Title: A0A9L0S2L4 (AHNAK nucleoprotein 2) in Equus caballus

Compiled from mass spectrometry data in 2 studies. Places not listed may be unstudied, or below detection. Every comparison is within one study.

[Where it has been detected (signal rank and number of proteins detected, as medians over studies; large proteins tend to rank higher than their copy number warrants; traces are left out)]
- myofibroblasts | no. 160 of 3200 (1 study)
- right atrium | no. 1300 of 3000 (1 study)
- left atrium | no. 1500 of 3100 (1 study)